**Mycobacteroides abscessus rplX – Large ribosomal subunit protein uL24**

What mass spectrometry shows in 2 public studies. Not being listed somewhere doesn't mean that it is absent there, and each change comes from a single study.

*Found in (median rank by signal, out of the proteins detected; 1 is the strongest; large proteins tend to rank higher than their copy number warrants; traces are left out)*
* cultured cells; rank 39 of 2700 (1 study)

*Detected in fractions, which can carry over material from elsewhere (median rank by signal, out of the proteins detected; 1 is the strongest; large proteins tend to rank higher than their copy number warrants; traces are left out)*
* cultured cells, extracellular vesicles; rank 9 of 89 (1 study)
* 16HBE14o- cells, microvesicles (Homo sapiens with Mycobacteroides abscessus); rank 160 of 4500 (1 study)